Title: ASA3 – Mitochondrial F1F0 ATP synthase associated 36.3 kDa protein, Chlamydomonas reinhardtii

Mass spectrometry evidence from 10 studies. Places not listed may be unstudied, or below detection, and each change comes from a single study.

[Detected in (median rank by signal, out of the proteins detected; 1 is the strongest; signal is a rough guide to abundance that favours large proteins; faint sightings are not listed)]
- cultured cells | rank 220 of 1900 (9 studies, middle half 180 to 240)

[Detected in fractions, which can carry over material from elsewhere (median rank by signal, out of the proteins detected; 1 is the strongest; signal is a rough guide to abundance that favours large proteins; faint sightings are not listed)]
- cultured cells, mitochondria | rank 56 of 600 (1 study)
- chloroplasts, thylakoid membranes | rank 92 of 380 (1 study)